== CHLRE_01g024251v5, ATP-dependent helicase HrpB, Chlamydomonas reinhardtii ==

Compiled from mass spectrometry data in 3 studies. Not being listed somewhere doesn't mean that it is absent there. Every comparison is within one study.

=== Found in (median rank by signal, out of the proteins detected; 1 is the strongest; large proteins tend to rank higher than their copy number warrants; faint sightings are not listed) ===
- cultured cells; #6700 of 11000 (1 study)

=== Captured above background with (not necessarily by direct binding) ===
- HA-tagged uL5 pull-down (chloramphenicol) vs untagged control pull-down [anti-HA pull-downs from Chlamydomonas reinhardtii cells]: quantified only in uL5 chloramphenicol (n=3)
- uL5c-HA pull-down vs untagged control, both at 25 °C [anti-HA pull-downs of plastid ribosomes (uL5c-HA) from Chlamydomonas reinhardtii CC-1690 cells vs anti-HA pull-downs from Chlamydomonas reinhardtii CC-1690 cells without HA-tagged protein]: quantified only in L5-HA 25C (n=3)